HRT1 (RING-box protein HRT1) in Saccharomyces cerevisiae

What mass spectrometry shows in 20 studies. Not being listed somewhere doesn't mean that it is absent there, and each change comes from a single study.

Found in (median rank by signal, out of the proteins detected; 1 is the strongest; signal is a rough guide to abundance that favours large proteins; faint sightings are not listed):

colonies [rank 1500 of 2500 (1 study)]
cultured cells [rank 2000 of 3600 (17 studies, middle half 1700 to 2200)]

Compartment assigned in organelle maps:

cytosol [yeast cells]

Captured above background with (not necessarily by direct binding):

GFP-Psf2 pull-down vs untagged control, S phase [anti-GFP pull-downs from Saccharomyces cerevisiae cells]: 180x (n=3)
GFP-Psf2 pull-down vs untagged control, hydroxyurea-arrested S phase [anti-GFP pull-downs from Saccharomyces cerevisiae cells]: 50x (n=3)

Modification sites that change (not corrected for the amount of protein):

S15 phosphorylation (Q08273): nitrogen starvation vs exponential growth, wild type [Saccharomyces cerevisiae wild-type cells grown in synthetic dextrose complete medium]: 1.5x lower (n=6)